# Kat6a – Histone acetyltransferase KAT6A in Mus musculus

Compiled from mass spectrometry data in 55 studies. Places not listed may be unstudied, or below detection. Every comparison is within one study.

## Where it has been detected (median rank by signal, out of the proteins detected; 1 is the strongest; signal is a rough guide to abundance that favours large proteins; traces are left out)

• blood basophils; rank 210 of 3700 (1 study)
• B cells; rank 1900 of 6000 (1 study)
• naive CD4+ T cells; rank 1700 of 4200 (2 studies, 1600 to 1800)
• activated CD4+ T cells; rank 2100 of 4600 (2 studies, 1700 to 2400)
• spleen B cells; rank 2400 of 5900 (2 studies, 2400 to 2500)
• posterior presomitic mesoderm; rank 3000 of 7800 (1 study)
• anterior presomitic mesoderm; rank 3000 of 7800 (1 study)
• naive CD8+ T cells; rank 2500 of 4700 (2 studies, 2000 to 3000)
• somites; rank 3300 of 7800 (1 study)
• spinal cord stem cell cultures; rank 2600 of 4900 (1 study)
• marginal zone B cells; rank 2700 of 4900 (1 study)
• splenic marginal zone B cells; rank 2700 of 4900 (1 study)
• CD4+ T cells; rank 3300 of 7200 (4 studies, 2900 to 3500)
• small intestine epithelium; rank 2800 of 4900 (1 study)
• activated B cells; rank 3600 of 7800 (2 studies, 3100 to 4100)
• ML-1 cells; rank 3500 of 7100 (1 study)
• lineage-negative bone marrow cells; rank 2700 of 4000 (1 study)
• Hepa 1-6 cells; rank 3900 of 7800 (1 study)
• blood progenitor cells; rank 4000 of 8300 (1 study)
• NIH-3T3 cells; rank 3700 of 6800 (2 studies, 3300 to 4100)
• CD8 T cells; rank 3800 of 6800 (4 studies, 3600 to 4600)
• spermatogonia; rank 3600 of 5900 (2 studies, 3100 to 4200)
• embryonic stem cells; rank 3600 of 6000 (2 studies, 3400 to 3900)
• T cells; rank 4000 of 6800 (2 studies, 3000 to 5100)
• lymph node T cells; rank 4100 of 7000 (1 study)
• glomeruli; rank 4900 of 9700 (1 study)
• colon epithelial cells; rank 4500 of 7700 (1 study)
• MutuDC cells; rank 4100 of 6400 (1 study)
• liver; rank 4200 of 6800 (2 studies, 3500 to 5000)
• Th2 cells; rank 4400 of 7200 (2 studies, 4200 to 4700)
• thymus; rank 4700 of 8000 (1 study)
• embryo head; rank 4600 of 7400 (1 study)
• cortical neurons; rank 5000 of 8600 (1 study)
• pluripotent stem cells; rank 4800 of 7000 (1 study)
• hepatoma cells; rank 5300 of 8600 (1 study)
• microglia; rank 4900 of 7400 (3 studies, 3000 to 5300)
• forebrain; rank 5000 of 7600 (1 study)
• B16-F10 cells; rank 5000 of 7400 (1 study)
• embryonic fibroblasts; rank 5300 of 7700 (1 study)

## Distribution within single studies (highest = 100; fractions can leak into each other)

• microglia 100, BV-2 cells 4, cultured microglia 3

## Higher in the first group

• splenic B cells from Cd23-cre mice activated for 24 h on CD40L-expressing feeder cells with IL-4 | Eif4a1 knockout vs wild type | 1.6-fold (n=3)
• primary B cells from mouse lymph nodes, activated in culture | rapamycin vs no rapamycin, both with anti-IgM + anti-CD40 + IL-4 | 1.5-fold (n=3)
• EpCAM+ colonic epithelial cells sorted from distal colon of C57BL/6 mice | wild-type C. rodentium-attached cells (6 dpi) vs uninfected | 1.4-fold (n=3)
• EpCAM+ colonic epithelial cells sorted from distal colon of C57BL/6 mice | CRM12 C. rodentium-attached cells (6 dpi) vs uninfected | 1.3-fold (n=3)
• primary hepatocytes isolated from mouse liver, cultured | Lrrc58 siRNA A vs scramble siRNA | 2-fold (n=5)
• sorted male germ cells from mouse testis | zygotene vs leptotene spermatocytes | 2.1-fold (n=3)
• sorted male germ cells from mouse testis | early pachytene vs zygotene spermatocytes | 1.8-fold (n=3)

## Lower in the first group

• primary B cells from mouse lymph nodes, activated in culture | LPS + IL-4 stimulation vs naive | 1.9-fold (n=3)
• primary B cells from mouse lymph nodes | activated vs naive | 2.1-fold (n=3)
• CD19+ B cells sorted from lymph nodes of adult C57BL/6 mice | LPS and IL-4 (24 h) vs naive | 1.5-fold (n=3)
• B cells purified from lymph nodes of adult C57BL/6 mice | anti-CD40 (40 h) vs naive | 1.7-fold (n=3)
• B cells purified from lymph nodes of adult C57BL/6 mice | anti-CD40 + IL-4 (40 h) vs naive | 3-fold (n=3)
• B cells purified from lymph nodes of adult C57BL/6 mice | anti-IgM (40 h) vs naive | 4.4-fold (n=3)
• B cells purified from lymph nodes of adult C57BL/6 mice | anti-IgM + anti-CD40 (40 h) vs naive | 4.6-fold (n=3); this study has 2 more such comparisons
• primary CD4+ T cells from mice transduced with an empty vector | CD3/CD28 activation for 48 h vs non-stimulated, empty vector | 1.7-fold (n=4)
• CD8 T cells from spleen of mice | Ant2 knockout vs wild type | quantified only in Wild type (n=5)
• CD8+ T cells from wild-type mice | CD3/CD28 stimulation for 48 h vs not stimulated, Foxk1 knockout | 2.3-fold (n=4)
• cultured primary mouse mast cells | IgE and IL-4 vs untreated | 1.7-fold (n=4)
• cultured primary mouse mast cells | IL-4 and IL-33 vs untreated | 2-fold (n=4)
• cultured primary mouse mast cells | IgE, IL-4 and IL-33 vs untreated | 2.5-fold (n=4)
• sorted male germ cells from mouse testis | early diplotene vs late pachytene spermatocytes | 2.4-fold (n=3)

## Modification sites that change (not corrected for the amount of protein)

• S1052 phosphorylation (Q8BZ21): mouse 3T3-L1 adipocytes differentiated in culture | antimycin A vs untreated, both unstimulated | 5.6-fold lower (n=4)
• S1115 phosphorylation (Q8BZ21): mouse Ba/F3 pro-B cells expressing JAK2 | JAK2 V617F vs wild-type JAK2, both untreated | quantified only in V617F untreated (n=4)
• S1115 phosphorylation (Q8BZ21): mouse Ba/F3 pro-B cells expressing JAK2 | ruxolitinib and EPO vs EPO alone, wild-type JAK2 | 2.4-fold higher (n=4)
• S1249 phosphorylation (Q8BZ21): mouse Ba/F3 pro-B cells expressing JAK2 | JAK2 V617F vs wild-type JAK2, both untreated | quantified only in WT untreated (n=4)
• S1254 phosphorylation (Q8BZ21): mouse Ba/F3 pro-B cells expressing JAK2 | ruxolitinib and EPO vs EPO alone, wild-type JAK2 | quantified only in WT RUX+EPO (n=4)
• S1256 phosphorylation (Q8BZ21): mouse Ba/F3 pro-B cells expressing JAK2 | JAK2 V617F vs wild-type JAK2, both untreated | quantified only in WT untreated (n=4)
• S1256 phosphorylation (Q8BZ21): mouse Ba/F3 pro-B cells expressing JAK2 | ruxolitinib and EPO vs EPO alone, wild-type JAK2 | quantified only in WT EPO (n=4)
• S1860 phosphorylation (Q8BZ21): mouse Ba/F3 pro-B cells expressing JAK2 | JAK2 V617F vs wild-type JAK2, both untreated | quantified only in V617F untreated (n=4)
• S1860 phosphorylation (Q8BZ21): mouse Ba/F3 pro-B cells expressing JAK2 | ruxolitinib and EPO vs EPO alone, wild-type JAK2 | quantified only in WT RUX+EPO (n=4)
• S376 and/or S377 phosphorylation (Q8BZ21): mouse Ba/F3 pro-B cells expressing JAK2 | JAK2 V617F vs wild-type JAK2, both untreated | quantified only in WT untreated (n=4)
• S447 phosphorylation (Q8BZ21): ULK1/ULK2 double knockout mouse embryonic fibroblasts | HBSS starvation (1 h) vs fed DMEM, in ULK1-re-expressing cells | 6-fold lower (n=5)
• S472 phosphorylation (Q8BZ21): mouse embryonic stem cells grown in SILAC medium | cisplatin (5 µM, 4 h) vs untreated | 2.7-fold higher (n=6)
• S472 phosphorylation (Q8BZ21): mouse embryonic stem cells grown in SILAC medium | etoposide (0.5 µM, 4 h) vs untreated | 4.2-fold higher (n=2)
• S954 phosphorylation (Q8BZ21): mouse Ba/F3 pro-B cells expressing JAK2 | JAK2 V617F vs wild-type JAK2, both untreated | 3.4-fold lower (n=4)
• S954 phosphorylation (Q8BZ21): mouse Ba/F3 pro-B cells expressing JAK2 V617F | Ybx1 shRNA knockdown vs non-targeting shRNA | 2.4-fold lower (n=4)
• T1041 phosphorylation (Q8BZ21): mouse 3T3-L1 adipocytes differentiated in culture | chronic insulin vs untreated, both insulin-stimulated | 5.2-fold lower (n=4)
• T1042 phosphorylation (Q8BZ21): mouse 3T3-L1 adipocytes differentiated in culture | dexamethasone vs untreated, both insulin-stimulated | 4.7-fold higher (n=4)